Homo sapiens ENTPD6 Ectonucleoside triphosphate diphosphohydrolase 6

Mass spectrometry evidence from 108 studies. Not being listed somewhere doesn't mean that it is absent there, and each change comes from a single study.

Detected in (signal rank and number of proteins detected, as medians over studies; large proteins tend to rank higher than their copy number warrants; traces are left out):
iPSC-derived dopaminergic neurons — #930 of 8800 (1 study)
transplanted colon organoids — #910 of 4700 (1 study)
Flp-In 293 cells — #2400 of 7700 (1 study)
SK-MEL-28 cells — #3000 of 7000 (2 studies, 1200 to 4800)
PC-3 cells — #2900 of 6400 (3 studies, 1600 to 5500)
PEO1 cells — #3100 of 6300 (1 study)
HEK293 Flp-In cells — #3700 of 8400 (1 study)
N/TERT-1 keratinocytes — #3500 of 6900 (1 study)
dentate gyrus — #2900 of 4900 (1 study)
mammary xenograft tumor (Homo sapiens with Mus musculus) — #3900 of 8300 (1 study)
colorectal cancer organoids — #3400 of 6200 (1 study)
SK-BR-3 cells — #3400 of 5600 (1 study)
Flp-In T-REx 293 cells — #4200 of 8300 (1 study)
OVCAR-3 cells — #4000 of 7300 (1 study)
Merkel cell carcinoma xenograft tumor (Homo sapiens with Mus musculus) — #4800 of 11000 (1 study)
COR-L24 cells — #4400 of 8500 (1 study)
T47D cells — #3600 of 5600 (1 study)
SUM159PT cells — #3600 of 5600 (1 study)
SW1463 cells — #4500 of 8600 (1 study)
BT-474 cells — #4300 of 7700 (2 studies, 3100 to 5500)
MCF7 cells — #4300 of 7800 (3 studies, 1800 to 5000)
soleus muscle — #3800 of 5800 (1 study)
HepG2 cells — #4500 of 7900 (10 studies, middle half 3700 to 4600)
MIA PaCa-2 cells — #4000 of 6500 (6 studies, 2700 to 4800)
Hs 578T cells — #3900 of 5800 (1 study)
LNCaP cells — #4100 of 6300 (3 studies, 1300 to 4600)
JJN-3 cells — #4700 of 8400 (1 study)
K029A cells — #4200 of 6600 (1 study)
MCF10A cells — #4200 of 6500 (2 studies, 3300 to 5000)
SW480 cells — #4300 of 6800 (2 studies, 3100 to 5600)
HT-29 cells — #5200 of 9400 (2 studies, 5100 to 5200)
IMR-90 cells — #4600 of 7500 (1 study)
D283 Med cells — #5300 of 9600 (1 study)
glioma stem cells — #5000 of 8500 (2 studies, 4100 to 6000)
HAP1 cells — #4800 of 7600 (3 studies, 2600 to 5700)
trophectoderm-like cells — #5100 of 8600 (1 study)
cultured breast cell line — #4600 of 6900 (1 study)
proximal tubular epithelial cells — #4400 of 6400 (1 study)
iPSC-derived neurons — #5000 of 8100 (3 studies, 3800 to 5100)
cardiac organoids — #4500 of 6600 (1 study)
HEK293 cells — #5000 of 7700 (2 studies, 4700 to 5300)
U2OS cells — #5300 of 8700 (1 study)
MDA-MB-468 cells — #5200 of 8200 (2 studies, 3600 to 6700)
prefrontal cortex — #5300 of 8500 (1 study)
NCI-H1568 cells — #4900 of 7200 (1 study)
MCF7 and T47D cells — #5000 of 7400 (1 study)
lung — #5500 of 8800 (1 study)
OV231 cells — #5000 of 7200 (1 study)
NCI-H2030 cells — #5200 of 7900 (1 study)
A549 cells — #5300 of 8100 (3 studies, 4900 to 5600)
NCI-H1975 cells — #5400 of 7900 (1 study)
Huh7 cells — #5700 of 9000 (4 studies, 4800 to 6100)
NCI-H929 cells — #5600 of 8500 (1 study)
KYSE-270 cells — #5500 of 8300 (1 study)
HCT116 cells — #6400 of 11000 (1 study)
1321N1 cells — #6400 of 11000 (1 study)
iPSC-derived cardiomyocytes — #6600 of 11000 (1 study)
TT cells — #5700 of 8100 (1 study)
MM.1S cells — #5800 of 8300 (1 study)
kidney tubular epithelial cells — #6200 of 9200 (1 study)
T-REx-293 cells — #6200 of 8900 (1 study)
LS180 cells — #6800 of 11000 (1 study)
NCI-H660 cells — #6500 of 9500 (1 study)

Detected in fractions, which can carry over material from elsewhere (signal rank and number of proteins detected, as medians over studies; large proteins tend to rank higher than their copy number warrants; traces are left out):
MIA PaCa-2 cells, culture medium — #250 of 1100 (1 study)
A549 cells, early endosomes (Homo sapiens with Influenza A virus) — #900 of 7400 (1 study)
A549 cells, late endosomes (Homo sapiens with Influenza A virus) — #930 of 7200 (1 study)
HEK293T cells, extracellular vesicles — #670 of 2500 (1 study)

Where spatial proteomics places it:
Golgi apparatus, including endosome and lysosome — HCC827 cells, MCF7 cells, NCI-H322 cells, U251 cells
Golgi apparatus — U2OS cells

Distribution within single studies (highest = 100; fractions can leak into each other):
biliary tract cancer cell lines 100, pleura cancer cell lines 93, stomach cancer cell lines 80, soft tissue cancer cell lines 73, down to haematopoietic and lymphoid cancer cell lines 25
HCC1569 cells 100, SK-BR-3 cells 74, BT-549 cells 63, MCF7 cells 58, down to HCC1954 cells 34
SUM185PE cells 100, BT-549 cells 96, HCC2157 cells 90, MDA-MB-453 cells 62, down to HCC1937 cells 46
MOLT-4 cells 100, TANOUE cells 94, P12-ICHIKAWA cells 80, HPB-ALL cells 80, down to COG-LL-394h cells 26
COR-L24 cells 100, TT cells 38, KYSE-270 cells 30
MIA PaCa-2 cells 100, AsPC-1 cells 10, PANC-1 cells 8, HPAC cells 6, down to Panc 10.05 cells 4

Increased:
adrenocortical tumour vs normal adrenal tissue — adrenal gland tissue from children — 1.6x (n=32)
colon tumour vs non-tumour mucosa — extracellular vesicles isolated from the interstitium of human colon tissue — 2x (n=10)
cortical organoids (IDMA medium) vs undifferentiated iPSCs — 10-week cortical organoids differentiated from human induced pluripotent stem cells vs human induced pluripotent stem cells (UCLiOO017-A-1 line) — quantified only in IDMA organoid (n=3)
cortical organoids (BrainPhys medium) vs undifferentiated iPSCs — 10-week cortical organoids differentiated from human induced pluripotent stem cells vs human induced pluripotent stem cells (UCLiOO017-A-1 line) — quantified only in BrainPhys organoid (n=3)
10 µM DUBTAC A1 (48 h) vs DMSO — human Huh7 cells — 1.6x (n=3)
Ngn2-induced neurons (18 days) vs hiPSCs — human hiPSC-derived Ngn2-induced neurons vs human hiPSCs — 5.7x (n=2)
day 2 vs day 0 of neuronal differentiation — H9 human embryonic stem cells differentiating into induced neurons by NGN2 induction — 1.3x (n=2)
ATG12 knockout vs wild type — day-12 induced neurons derived from human H9 embryonic stem cells — 1.3x (n=3)
day 7 of neuronal induction vs undifferentiated iPSCs — human iPSC-derived cells carrying doxycycline-inducible NGN2, cultured feeder-free — 2.2x (n=3)
day 14 of neuronal induction vs undifferentiated iPSCs — human iPSC-derived cells carrying doxycycline-inducible NGN2, cultured feeder-free — 2.6x (n=3)
iPSC 201B7 vs parental dermal fibroblasts — human induced pluripotent stem cells 201B7 vs human dermal fibroblasts HDF1388 in culture — 2.9x (n=3)
day 3 of neuronal differentiation vs undifferentiated iPSCs — human KOLF2.1J iPSCs differentiated into neurons in culture — 2.1x (n=5)
day 7 of neuronal differentiation vs undifferentiated iPSCs — human KOLF2.1J iPSCs differentiated into neurons in culture — 2.7x (n=5)
day 10 of neuronal differentiation vs undifferentiated iPSCs — human KOLF2.1J iPSCs differentiated into neurons in culture — 2.1x (n=5)
day 14 of neuronal differentiation vs undifferentiated iPSCs — human KOLF2.1J iPSCs differentiated into neurons in culture — 2.2x (n=5); this study has 2 more such comparisons
day 4 of differentiation vs day 0 iPSCs — human Ff-I01 iPSCs differentiated into hepatocyte-like cells in 2D culture — 2x (n=2)
day 7 of differentiation vs day 0 iPSCs — human Ff-I01 iPSCs differentiated into hepatocyte-like cells in 2D culture — 2.8x (n=3)
day 9 of differentiation vs day 0 iPSCs — human Ff-I01 iPSCs differentiated into hepatocyte-like cells in 2D culture — 2.8x (n=3)
day 11 of differentiation vs day 0 iPSCs — human Ff-I01 iPSCs differentiated into hepatocyte-like cells in 2D culture — 3.7x (n=3); this study has 3 more such comparisons
LNCaP prostate cancer cells vs benign RWPE-1 cells, both in MEM — human LNCaP prostate cancer cells vs human RWPE-1 benign prostate epithelial cells — 2.4x (n=3)
10 nM R1881 vs ethanol vehicle — human LNCaP cells grown in charcoal-stripped serum medium — 1.9x (n=3)
CL1-5 cell line vs CL1-0 cell line — membrane proteins from human lung adenocarcinoma cell lines — quantified only in CL1-5 (n=3)
PC3 prostate cancer cells vs benign RWPE-1 cells, both in MEM — human PC3 prostate cancer cells vs human RWPE-1 benign prostate epithelial cells — 2.1x (n=3)

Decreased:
SARS-CoV-2 infection (24 h) vs uninfected — human A549-ACE2 cells — 1.4x (n=2)
SARS-CoV-2 infection (24 h) vs mock — human Calu-3 cells — 1.6x (n=3)
Torin vs DMSO — cultured human cells (FamC set) — 1.4x (n=4)
5 µM FRB44 vs untreated — patient-derived GNS166 glioma stem cells cultured as adherent neural stem cell cultures — 1.5x (n=4)
5 µM FRB56 vs untreated — patient-derived GNS166 glioma stem cells cultured as adherent neural stem cell cultures — 1.9x (n=4)
hypoxia (1% O2, 1 week) vs normoxia (21% O2) — human HEK293 wild-type cells — quantified only in Normoxia (n=3)
H1N1 (MOI 5, 48 h) vs mock infection — human iPSC-derived (KOLF2.1J) neurons differentiated for 21 days — 1.6x (n=3)
chronic BRAF-inhibitor resistant vs parental, both DMSO-treated — human K029A melanoma cells — 1.9x (n=3)
wheldone (1 µM, 24 h) vs DMSO — human OV231 ovarian cancer cells — 1.5x (n=3)
5 uM brequinar (7 days) vs DMSO — human PaTu-8902 pancreatic cancer cells — 1.4x (n=3)
compound T (48 h) vs DMSO — human PC3 cells — 2.3x (n=3)
10 µM TBBPA vs DMSO (8 days) — in vitro differentiated human SGBS adipocytes — 2.6x (n=4)
temozolomide for 3 days vs untreated — human U251 glioblastoma cells under continuous temozolomide treatment — 1.8x (n=5)
aging vs control — human WI-38 fibroblast cells — 1.5x

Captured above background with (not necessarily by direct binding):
HA-calnexin pull-down vs HA tag alone, mock-infected — anti-HA pull-downs from human A549 cells constitutively expressing HA-tagged proteins — quantified only in CNX mock (n=4)
HA-SARS-CoV ORF8 pull-down vs control pull-down — anti-HA pull-downs from human A549 cells expressing HA-tagged viral proteins — quantified only in SARS ORF8 (n=4)
wild-type GCase pull-down vs empty vector control — anti-FLAG pull-downs from human Flp-In T-REx HEK293 cells inducibly expressing V5-FLAG-tagged GCase or empty vector — 14x (n=2)
E326K GCase pull-down vs empty vector control — anti-FLAG pull-downs from human Flp-In T-REx HEK293 cells inducibly expressing V5-FLAG-tagged GCase or empty vector — 14x (n=2)
L444P GCase pull-down vs empty vector control — anti-FLAG pull-downs from human Flp-In T-REx HEK293 cells inducibly expressing V5-FLAG-tagged GCase or empty vector — 12x (n=2)
wild-type envelope pull-down vs control pull-down — anti-FLAG pull-downs from human Huh7 cells expressing FLAG-tagged dengue virus envelope protein — quantified only in Huh7 WT E (n=3)
E273T envelope pull-down vs control pull-down — anti-FLAG pull-downs from human Huh7 cells expressing FLAG-tagged dengue virus envelope protein — quantified only in Huh7 E273T (n=3)

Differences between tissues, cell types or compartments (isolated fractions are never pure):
HepG2 cells vs PH5CH hepatocytes — Homo sapiens — 2.3x higher (n=3)
neurites vs somata, wild-type ZNF804A — Homo sapiens iPSC-derived cortical neurons — 1.6x lower (n=5)